Arabidopsis thaliana At1g69160 – Protein BIG GRAIN 1-like E

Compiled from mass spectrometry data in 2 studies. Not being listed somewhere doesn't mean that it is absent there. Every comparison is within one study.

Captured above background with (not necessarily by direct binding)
- AHA-labelled click enrichment vs no-AHA control — click-enriched newly synthesized proteins from Arabidopsis thaliana seedlings — quantified only in AHA unstressed (n=4)
- TurboID-YFP-LTI6b pull-down vs no-bait background control, in cesa3je5 — streptavidin pull-downs from 5-day-old Arabidopsis thaliana whole seedlings — quantified only in je5 LTI6b bait (n=3)
- TurboID-YFP-LTI6b pull-down vs untagged rhm1-1 background — streptavidin pull-downs from biotin-treated rhm1-1 mutant seedlings expressing TurboID-YFP-LTI6b vs streptavidin pull-downs from biotin-treated rhm1-1 mutant seedlings without TurboID construct — quantified only in LTI6b in rhm1-1 (n=3)